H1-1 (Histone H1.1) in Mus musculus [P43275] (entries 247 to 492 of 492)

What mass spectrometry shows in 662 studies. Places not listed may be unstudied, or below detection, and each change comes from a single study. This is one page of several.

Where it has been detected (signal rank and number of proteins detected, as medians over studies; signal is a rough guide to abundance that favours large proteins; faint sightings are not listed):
- Purkinje cells	no. 1200 of 2600 (1 study)
- soleus muscle	no. 1200 of 2400 (3 studies, 1100 to 2000)
- C2C12 myotubes	no. 1800 of 5400 (2 studies, 1500 to 2000)
- Th2 cells	no. 2100 of 7200 (2 studies, 110 to 4000)
- neocortex	no. 1700 of 5100 (1 study)
- saliva	no. 1300 of 2700 (1 study)
- right ventricle	no. 1700 of 4900 (3 studies, 1400 to 2600)
- MPC3 cells	no. 1200 of 2500 (1 study)
- heart left ventricle	no. 1600 of 4200 (3 studies, 590 to 2800)
- aorta	no. 1700 of 4400 (3 studies, 57 to 2100)
- bronchoalveolar lavage fluid	no. 1100 of 1900 (2 studies, 440 to 1800)
- suprachiasmatic nucleus	no. 1000 of 1500 (1 study)
- back skin dermis	no. 1200 of 1900 (1 study)
- pulmonary artery smooth muscle cells	no. 1300 of 2200 (1 study)
- hippocampus	no. 2000 of 5400 (14 studies, middle half 1400 to 3200)
- pericytes	no. 1900 of 5000 (1 study)
- embryo head	no. 2400 of 7400 (1 study)
- NCU10K cells	no. 1700 of 3600 (1 study)
- muscle	no. 1700 of 3500 (2 studies, 1200 to 2100)
- submandibular gland	no. 1800 of 3900 (1 study)
- muscle-tendon junction	no. 1700 of 3400 (1 study)
- motor cortex	no. 1300 of 2100 (1 study)
- 2-cell embryo	no. 1400 of 2200 (1 study)
- pancreatic ductal adenocarcinoma xenograft (Homo sapiens with Mus musculus)	no. 1600 of 2800 (1 study)
- hypothalamus	no. 2600 of 7100 (3 studies, 930 to 4100)
- striatum	no. 2600 of 6700 (4 studies, 770 to 3500)
- 3T3-L1 adipocytes	no. 1700 of 3000 (1 study)
- hepatocytes	no. 2700 of 6600 (3 studies, 580 to 4700)
- Y1 cells	no. 2000 of 3400 (1 study)
- immortalized bone marrow-derived macrophages	no. 2300 of 4400 (5 studies, 200 to 3200)
- lung adenocarcinoma cells	no. 2600 of 5500 (1 study)
- diaphragm	no. 2700 of 6100 (1 study)
- spleen T cells	no. 2000 of 3300 (1 study)
- IMG microglial cells	no. 3100 of 7700 (2 studies, 1200 to 5000)
- dentate gyrus granule cell layer	no. 2200 of 3700 (1 study)
- late 1-cell embryo	no. 2600 of 5200 (2 studies, 2500 to 2800)
- sperm	no. 2500 of 4600 (2 studies, 2200 to 2800)
- heart infarct border zone	no. 2000 of 2900 (1 study)
- cortex	no. 2400 of 4200 (1 study)
- cortical astrocytes	no. 3100 of 6500 (1 study)
- prefrontal cortex	no. 3000 of 5600 (2 studies, 2800 to 3100)
- podocytes	no. 3300 of 5500 (2 studies, 1500 to 5200)
- spinal cord	no. 3200 of 4600 (2 studies, 1300 to 5100)
- iKras PDAC cells	no. 3400 of 5100 (1 study)
- activated splenocytes	no. 3400 of 5000 (1 study)
- B16-F10 cells	no. 4400 of 7400 (1 study)
- ML-1 cells	no. 4500 of 7000 (1 study)
- thalamus	no. 5000 of 8800 (1 study)

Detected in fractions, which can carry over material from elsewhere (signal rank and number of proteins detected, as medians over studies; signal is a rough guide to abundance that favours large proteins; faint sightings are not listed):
- leptotene/zygotene spermatocytes, chromatin	no. 1 of 1700 (1 study)
- pachytene/diplotene/diakinesis spermatocytes, chromatin	no. 6 of 2000 (1 study)
- pluripotent stem cells, chromatin	no. 11 of 5600 (1 study)
- Neuro-2a cells, insoluble fraction	no. 5 of 800 (1 study)
- embryonic stem cells, acid-extracted histones	no. 8 of 1200 (1 study)
- brain microvessels, microvascular fragments	no. 29 of 9100 (1 study)
- stem cells, chromatin	no. 29 of 4300 (1 study)
- embryonic stem cells, chromatin	no. 26 of 3400 (6 studies, 4 to 160)
- early differentiated embryonic stem cells, chromatin	no. 42 of 4200 (1 study)
- dental epithelium, nucleus	no. 47 of 2000 (1 study)
- K7M2 cells, extracellular vesicles	no. 29 of 700 (1 study)
- epiblast stem cells, chromatin	no. 70 of 4000 (1 study)
- GT1-7 cells, mitochondria	no. 79 of 3400 (1 study)
- bone marrow, cytoplasm	no. 120 of 7300 (1 study)
- retina outer nuclear layer, outer nuclear layer	no. 92 of 3200 (1 study)
- GT1-7 cells, light organelle pellet	no. 99 of 3500 (1 study)
- bone marrow, membranes	no. 160 of 8500 (1 study)
- RAW264.7 cells, extracellular vesicles	no. 53 of 930 (1 study)
- RAW264.7 cells, exosomes	no. 54 of 790 (1 study)
- forebrain excitatory neurons, nucleus	no. 110 of 2100 (1 study)
- splenic dendritic cells, plasma membrane	no. 85 of 1400 (1 study)
- embryonic stem cells, nucleus	no. 150 of 4200 (3 studies, 3 to 410)
- pancreatic cancer cell lines, culture medium	no. 61 of 650 (1 study)
- embryonic stem cells, nuclear extract	no. 160 of 3200 (2 studies, 150 to 180)
- frontal cortex, synaptosomes	no. 170 of 3000 (1 study)
- brain and spinal cord, myelin	no. 220 of 4400 (1 study)
- RAW264.7 osteoclast-like cells, extracellular vesicles	no. 85 of 610 (1 study)
- iKras PDAC cells, OOPS organic phase	no. 180 of 2600 (1 study)
- embryonic fibroblasts, chromatin gradient fraction 3	no. 120 of 990 (1 study)
- pancreatic ductal adenocarcinoma cells, integrin adhesion complexes	no. 84 of 420 (1 study)
- induced regulatory T cells, cell surface	no. 200 of 2400 (1 study)
- neocortex, polysomes	no. 200 of 2000 (1 study)
- MIN6 cells, extracellular vesicles	no. 160 of 1100 (1 study)
- splenic dendritic cells, intracellular compartment	no. 200 of 1500 (1 study)
- cerebellum, synaptic membranes	no. 280 of 3000 (1 study)
- bone marrow neutrophils, neutrophil extracellular traps	no. 360 of 4600 (1 study)
- embryonic stem cells, mitotic chromosomes	no. 310 of 3100 (1 study)
- embryonic fibroblasts, chromatin gradient fraction 4	no. 250 of 1900 (1 study)
- cultured cancer cell lines, extracellular vesicles	no. 220 of 1400 (1 study)
- brain, pericentric heterochromatin	no. 320 of 2800 (1 study)
- bone marrow neutrophils, neutrophil extracellular traps (Mus musculus with SFTS virus)	no. 410 of 4200 (1 study)
- bone marrow c-Kit+ cells, culture medium	no. 210 of 1000 (1 study)
- Neuro-2a cells, soluble fraction	no. 230 of 1300 (1 study)
- embryonic fibroblasts, chromatin gradient fraction 2	no. 300 of 1900 (1 study)
- embryonic tissues, ribosomes	no. 160 of 570 (1 study)
- macrophages, ribosomes	no. 260 of 1400 (1 study)
- cytotoxic T cells, culture medium	no. 220 of 1000 (1 study)
- liver, pericentric heterochromatin	no. 330 of 2100 (1 study)
- pancreas, soluble fraction	no. 570 of 4000 (1 study)
- brown adipocytes, mitochondria	no. 530 of 3200 (1 study)
- lung, insoluble fraction	no. 460 of 2000 (1 study)
- neocortex, 80S ribosomes	no. 490 of 2200 (1 study)
- retina photoreceptor segments, photoreceptor segments	no. 620 of 3000 (1 study)
- SCLC cells, extracellular vesicles	no. 540 of 2300 (1 study)
- lung, soluble fraction	no. 550 of 1900 (1 study)
- lung, nuclear extract	no. 1100 of 7400 (1 study)
- heart, membranes	no. 940 of 4900 (1 study)
- cortical cultures, culture medium	no. 670 of 2500 (1 study)
- intestinal organoids, mitochondria	no. 730 of 2700 (1 study)
- MH-S cells, extracellular vesicles	no. 960 of 4300 (1 study)
- striatum, synaptosomes	no. 1800 of 7800 (1 study)
- liver, nuclear extract	no. 1700 of 6500 (1 study)
- C2C12 cells, nucleus	no. 1700 of 5800 (1 study)

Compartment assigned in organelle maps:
- nucleus	liver, RAW264.7 cells

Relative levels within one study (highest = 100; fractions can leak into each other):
- blastocyst 100, morula 10, 8-cell embryo 4
- glomerular endothelial cells 100, mesangial cells 99, podocytes 8
- spleen 100, cerebellum 37, lung 18, telencephalon 17, down to liver 13
- late 2-cell embryo 100, late 1-cell embryo 32, MII oocytes 21
- blastocyst 100, morula 40, 8-cell embryo 31, late 2-cell embryo 29, down to MII oocytes 4
- microglia 100, cultured microglia 41
- cerebellum 100, hippocampus 19, cerebral cortex 16
- large intestine 100, small intestine 93, stomach 60, lung 45, down to kidney 9
- fractions of neural stem cells: nucleus 100, whole 14, cytosol 9
- cone photoreceptors 100, rod photoreceptors 51, retina 35

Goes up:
- Eif4a1 knockout vs wild type [splenic B cells from Cd23-cre mice activated for 24 h on CD40L-expressing feeder cells with IL-4]: 1.7× (n=3)
- high-fat diet vs normal chow diet [aorta arch of adult male Ldlr-/- mice]: 2.4× (n=5)
- high-fat diet vs regular chow diet, 6 months [aorta of Ldlr-deficient mice]: 4.8× (n=4)
- rapamycin vs no rapamycin, both with anti-IgM + anti-CD40 + IL-4 [primary B cells from mouse lymph nodes, activated in culture]: 2.2× (n=3)
- MYCi361 vs untreated, both activated [primary B cells from mouse lymph nodes]: 1.7× (n=3)
- blastocyst vs full-grown oocyte [blastocysts from C57BL/6J female x PWK/PhJ male mice, cultured in vitro from 8-cell embryos vs full-grown oocytes of C57BL/6J female mice]: quantified only in Blastocyst (n=2)
- mTOR inhibitor (2 days) vs normal E4.5 [single pre-implantation mouse embryos]: 2.1× (n=5)
- LPS (48 h) vs unchallenged, wild type mice [bronchoalveolar lavage fluid of mice]: 3.6×
- LPS (48 h) vs unchallenged, mannose receptor knockout mice [bronchoalveolar lavage fluid of mice]: 4.4×
- high-fat diet vs normal chow diet [interscapular brown adipose tissue of mice]: 2× (n=4)
- neonatal vs normal-hearing adult [cochleae of male BALB/c mice vs cochleae of adult male BALB/c mice]: 8.5× (n=3)
- DSS colitis day 80 vs healthy [decellularized extracellular matrix of colon from mice]: 66× (n=5)
- lysolecithin lesion at 7 dpi vs no injection [corpus callosum of mice]: quantified only in 7 dpi (n=4)
- CYLD-deficient vs wild-type, day 4 of reprogramming [mouse embryonic fibroblasts and early iPSC colonies during reprogramming with Yamanaka factors]: 3.2× (n=3)
- day 3 vs day 0 of reprogramming, CYLD-deficient [mouse embryonic fibroblasts and early iPSC colonies during reprogramming with Yamanaka factors]: 1.8× (n=3)
- untreated culture for 12 h vs 0 h [cultured early preimplantation embryos of mice]: 3.8× (n=2)
- RAPIDASH eluate vs sucrose cushion pellet [ribosome-associated proteins enriched by RAPIDASH from mouse E14 embryonic stem cells vs ribosome-containing sucrose cushion pellet from mouse E14 embryonic stem cells]: 2.7× (n=3)
- 4 weeks high-fat diet then 4 weeks chow vs 8 weeks regular chow [epididymal visceral white adipose tissue of mice]: 3× (n=5)
- 96 h vs 0 h [mouse embryonic stem cell-derived gastruloids]: 1.8× (n=3)
- 120 h vs 0 h [mouse embryonic stem cell-derived gastruloids]: 1.9× (n=3)
- Rbm20 P635L knock-in vs wild type [NP-40 soluble fraction of left ventricles of 14-17 week old mice]: 1.4× (n=6)
- day 4 neutrophils vs day 0 progenitors, control cells [neutrophils differentiated from mouse Hoxb8 cells for 4 days vs mouse Hoxb8 cell-derived progenitors, before differentiation]: 1.7× (n=3)
- wild-type Citrobacter rodentium infection vs uninfected [intestinal epithelial cells isolated from the colon of mice]: 1.5× (n=2)
- unilateral ureteral obstruction vs sham operation [kidney of adult mice]: 7.3× (n=5)
- liver-specific Uox knockout vs control [kidney of mice with hepatocyte-specific Uox deletion and control mice]: 2.2× (n=6)
- late 1-cell embryo vs MII oocyte [mouse oocytes and preimplantation embryos]: 2.6× (n=3)
- late 2-cell embryos vs late 1-cell embryos [late 2-cell embryos of B6D2F1 mice vs late 1-cell embryos of B6D2F1 mice]: 3.2× (n=2)
- late 2-cell embryo vs late 1-cell embryo [mouse oocytes and preimplantation embryos]: 3× (n=3)
- high-fat diet, L-NAME and chronic hypoxia vs standard chow diet [left ventricle of adult mice]: 1.7× (n=5)
- DEN-induced tumor vs saline-treated liver [mitochondria isolated from liver of adult C3H/HeJ mice]: 3.2× (n=8)
- DEN-induced tumor vs nontumor tissue of DEN-treated mice [mitochondria isolated from liver of adult C3H/HeJ mice]: 2.4× (n=9)
- Apc/Smad4 intestinal cancer cachexia vs wild-type littermates, females [liver of C57BL/6N-background mice]: 1.5× (n=2)
- Apc/Smad4 intestinal cancer cachexia vs wild-type littermates, males [liver of C57BL/6N-background mice]: 1.4× (n=2)
- SEKI melanoma xenograft cachexia vs tumour-free controls, females [liver of BALB/c nude mice]: 1.3× (n=2)
- SEKI melanoma xenograft cachexia vs tumour-free controls, males [liver of BALB/c nude mice]: 1.4× (n=2)
- CDAHFD vs regular chow [liver of mice]: 1.5× (n=6)
- CCl4 vs olive oil control [liver of male C57BL/6 mice]: 2.2× (n=3)
- high-fat diet vs normal chow diet [liver of adult male C57BL/6J mice]: 1.7× (n=2)
- hepatocyte Tsc1 knockout with RagA GTP vs wild type [livers of adult female mice after 24 h fasting]: 2.2× (n=4)
- high-fat diet vs regular chow diet, 6 months [liver of Ldlr-deficient mice]: 19× (n=6)
- partial hepatectomy vs control [liver of mice]: 3.1× (n=7)
- fast food-mimicking diet vs low-fat diet, both at 22 °C for 24 weeks [liver of adult male mice]: 1.6× (n=6)
- alectinib vs DMSO [mouse lung tumor-derived cells expressing Eml4-Alk variant 1]: 2.3× (n=4)
- tirapazamine-resistant subline (kept in 5 µM tirapazamine) vs parental line [mouse MH22a hepatoma cells]: 1.6× (n=3)
- APP NL-G-F knock-in vs wild type, 6 months old [CD11b-positive microglia isolated from cerebrum of mice]: 1.6× (n=3)
- APP NL-G-F knock-in vs wild type, 12 months old [CD11b-positive microglia isolated from cerebrum of mice]: 2.5× (n=3)
- cerulein-induced acute pancreatitis vs sham [pancreas of mice]: 1.6× (n=6)
- voluntary wheel running vs sedentary, female mice at ZT16 [quadriceps muscle of young mice]: 1.9× (n=3)
- high-fat diet, L-NAME and chronic hypoxia vs standard chow diet [right ventricle of adult mice]: 2.6× (n=4)
- chronic hypoxia vs standard chow diet (normoxia) [right ventricle of adult mice]: 2.1× (n=4)
- chronic hypoxia added to high-fat diet and L-NAME vs high-fat diet and L-NAME alone [right ventricle of adult mice]: 2.1× (n=5)
- low-pain neuromas vs uninjured intact nerves [sciatic nerve tissue of adult mice]: 1.4× (n=6)
- high-pain neuromas vs uninjured intact nerves [sciatic nerve tissue of adult mice]: 1.4× (n=6)
- skin incision vs sham [skin of mice]: 1.7× (n=3)
- NHWD870 (4 mg/kg, 3 weeks) vs untreated [testis of six-week-old male C57 mice]: 2.3× (n=3)

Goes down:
- LPS + IL-4 stimulation vs naive [primary B cells from mouse lymph nodes, activated in culture]: 2.9× (n=3)
- activated vs naive [primary B cells from mouse lymph nodes]: 3.5× (n=3)
- LPS and IL-4 (24 h) vs naive [CD19+ B cells sorted from lymph nodes of adult C57BL/6 mice]: 3× (n=3)
- anti-CD40 (40 h) vs naive [B cells purified from lymph nodes of adult C57BL/6 mice]: 1.6× (n=3)
- anti-CD40 + IL-4 (40 h) vs naive [B cells purified from lymph nodes of adult C57BL/6 mice]: 6.1× (n=3)
- anti-IgM (40 h) vs naive [B cells purified from lymph nodes of adult C57BL/6 mice]: 4.2× (n=3)
- anti-IgM + anti-CD40 (40 h) vs naive [B cells purified from lymph nodes of adult C57BL/6 mice]: 5.8× (n=3); this study has 2 more such comparisons
- leukemia with heterozygous mutant IL7R vs control pro/pre-B cells [sorted CD45-intermediate B220-intermediate IgM-negative pro- and pre-B cell precursors from bone marrow of mice]: 2.8× (n=3)
- leukemia with homozygous mutant IL7R vs control pro/pre-B cells [sorted CD45-intermediate B220-intermediate IgM-negative pro- and pre-B cell precursors from bone marrow of mice]: 2.8× (n=3)
- CD3/CD28 activation for 48 h vs non-stimulated, empty vector [primary CD4+ T cells from mice transduced with an empty vector]: 1.6× (n=4)
- ZNG1 mutant vs wild type, both with Beng50 [cultured mouse cells with mutant ZNG1 vs cultured mouse cells with wild-type ZNG1]: 17× (n=4)
- cycloheximide (9 h) vs untreated (9 h) [cultured early preimplantation embryos of mice]: 20× (n=2)
- CLPP siRNA vs non-targeting control siRNA [mouse embryonic fibroblasts]: 2.3× (n=4)
- CLPP siRNA vs control, both treated with 1.5 mM IMT for 48 h [mouse embryonic fibroblasts]: 2.1× (n=4)
- epiblast-like cells (48 h differentiation) vs naive embryonic stem cells, both wild type [epiblast-like cells differentiated for 48 h from mouse J1 embryonic stem cells vs naive mouse J1 embryonic stem cells cultured in 2i/LIF]: 1.6× (n=3)
- 50 nM rapamycin (40 h) vs DMSO in control cells [mouse EPP2 pancreatic cancer cells with doxycycline-induced Cas9]: 2.2× (n=5)
- 50 nM rapamycin (40 h) vs DMSO in Ctu1 knockout cells [mouse EPP2 pancreatic cancer cells with doxycycline-induced Cas9]: 2.3× (n=5)
- 50 nM rapamycin (40 h) vs DMSO in Elp3 knockout cells [mouse EPP2 pancreatic cancer cells with doxycycline-induced Cas9]: 2× (n=5)
- aged (24 months) vs young (2 months) [decellularized extracellular matrix of heart tissue from mice]: 1.7× (n=3)
- Kdm5b knockout pool vs wild type [immortalized adult-derived mouse microglial (IMG) cells]: 1.8× (n=3)
- Coxiella burnetii infection vs uninfected [extracellular vesicles from J774 mouse macrophage cultures]: 2.4×
- 4 weeks vs 1 week of age [kidney of C57BL/6J mice]: 4.3× (n=10)
- postnatal day 1 vs embryonic day 15.5, wild type [whole lenses of postnatal day 1 C57BL/6J mice vs whole lenses of embryonic day 15.5 C57BL/6J mice]: 2.1× (n=3)
- postnatal day 30 vs postnatal day 1, wild type [whole lenses of postnatal day 30 C57BL/6J mice vs whole lenses of postnatal day 1 C57BL/6J mice]: 1.9× (n=3)
- NPLC0393 vs no NPLC0393, both with CCl4 [liver of male C57BL/6 mice]: 1.5× (n=3)
- 4 weeks vs 1 week of age [liver of C57BL/6J mice]: 5.1× (n=10)
- 450 mOsm/l medium vs 350 mOsm/l control, both at 37 °C [quiescent primary lung fibroblasts from mice, grown to confluence in culture]: 1.7× (n=2)
- 32 °C vs 37 °C, both in 350 mOsm/l medium [quiescent primary lung fibroblasts from mice, grown to confluence in culture]: 1.9× (n=2)
- IgE, IL-4 and IL-33 vs untreated [cultured primary mouse mast cells]: 1.8× (n=4)
- osmotic stress (sucrose 450 mosm/L, 24 h) vs control medium, both Bpgm knockdown [mouse embryonic fibroblast (MEF) cells]: 1.8× (n=5)
- 24 h activation with anti-CD3/CD28 vs resting, young mice [naive CD4+ T cells purified from spleens of mice]: 2.7× (n=3)
- postnatal day 5 vs day 2 [oocytes isolated from mouse ovaries]: 13× (n=6)
- postnatal day 10 vs day 5 [oocytes isolated from mouse ovaries]: 3.3× (n=6)
- 24 h 2D culture of primary hepatocytes vs whole liver [primary hepatocytes isolated from liver of adult male C57BL/6NTac mice and 2D-cultured vs liver of adult male C57BL/6NTac mice]: 2.2× (n=8)
- Mycobacterium abscessus infection vs uninfected [microvesicles isolated from culture medium of mouse RAW 264.7 macrophages]: 1.7× (n=3)
- AdipoR1 knockout vs wild type [neural retina of mice]: 2.4× (n=6)
- rd10 retinal degeneration vs wild type [retinas of young adult C57BL/6J mice raised in the dark until P28 then in cyclic light]: 3.6× (n=6)
- 4 weeks vs 1 week of age [spleen of C57BL/6J mice]: 3.7× (n=10)
- activated (CD11a-positive) vs control (CD11a-negative) CD4+ T cells, in wild-type mice [flow-sorted splenic CD4+ T cells from Plasmodium chabaudi-infected mice at day 6 of infection]: 2× (n=3)
- hypoxia vs normoxia, wild type [murine T cells]: 2× (n=4)

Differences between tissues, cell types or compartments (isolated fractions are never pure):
- abscess interface vs cortex, 10 days post infection [Mus musculus]: 5.9× higher (n=2)
- brain capillary fraction vs whole brain lysate [Mus musculus]: 11× higher (n=4)
- isolated brain endothelial cells vs full brain tissue [Mus musculus]: 58× higher (n=4)
- cerebellum vs hippocampus, males [Mus musculus synaptic membranes]: 18× higher (n=4)
- GFP-positive interneurons vs GFP-negative cells, both from sham mice [Mus musculus]: 1.6× higher (n=6)
- kidney vs liver, ZT4 [Mus musculus nuclear extract]: 2× lower (n=3)
- abscess vs cortex, 4 days post infection [Mus musculus]: 6.8× higher (n=3)
- left atrium vs left ventricle [heart tissue of mice]: 1.7× lower (n=3)
- liver vs brain [Mus musculus]: 1.7× lower (n=2)
- liver vs brain [Mus musculus]: 1.6× lower (n=2)
- lung vs liver, ZT10 [Mus musculus nuclear extract]: 3.5× higher (n=3)
- nucleus vs whole cell input [mouse neural stem cells]: 5.9× higher (n=4)
- nucleus vs cytosol [mouse neural stem cells]: 8.6× higher (n=4)
- podocytes vs endothelial cells [Mus musculus]: 13× lower (n=5)
- preCFU-E vs preMegE, both wild type [Mus musculus]: 1.7× lower (n=3)
- outer nuclear layer vs photoreceptor segments, in control mice [Mus musculus]: 7.9× higher (n=6)
- TIS vs parental cell lysate [Mus musculus T-cell blasts]: 84× lower (n=3)
- exosomes vs parental cell lysate [Mus musculus T-cell blasts]: 4.1× lower (n=3)
- TIS vs parental cell lysate [Mus musculus T-cell blasts]: 250× lower (n=3)
- exosomes vs parental cell lysate [Mus musculus T-cell blasts]: 15× lower (n=3)
- telencephalon vs cerebellum [Mus musculus]: 2.1× lower (n=4)
- tendon vs muscle-tendon junction [soleus muscle of mice, dissected into parts]: 2.6× higher (n=4)

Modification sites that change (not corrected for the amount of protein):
- S106 phosphorylation (P43275): quizartinib (24 h) vs untreated [mouse Ba/F3 cells expressing FLT3-ITD with the insertion in the juxtamembrane domain]: 2× higher (n=4)
- S12 phosphorylation (P43275): ruxolitinib and EPO vs EPO alone, wild-type JAK2 [mouse Ba/F3 pro-B cells expressing JAK2]: 1.8× lower (n=4)
- S2 phosphorylation (P43275): etoposide (0.5 µM, 4 h) vs untreated [mouse embryonic stem cells grown in SILAC medium]: 1.6× higher (n=2)
- S2 phosphorylation (P43275): 15 Gy irradiation vs no irradiation, PARPi-naive tumours [BRCA1-deficient KB1P mammary tumours of mice]: 2.9× higher (n=12)
- S2 phosphorylation (P43275): p38a deletion (4-hydroxytamoxifen) vs ethanol vehicle [mouse mammary tumour cells with a conditional p38a (Mapk14) allele, SILAC-labelled cultures, phosphopeptide-enriched]: 1.9× lower (n=7)
- T13 and/or T15 phosphorylation (P43275): EPO vs untreated, wild-type JAK2 [mouse Ba/F3 pro-B cells expressing JAK2]: 2× higher (n=4)
- T13 and/or T15 phosphorylation (P43275): ruxolitinib and EPO vs EPO alone, wild-type JAK2 [mouse Ba/F3 pro-B cells expressing JAK2]: 2.6× lower (n=4)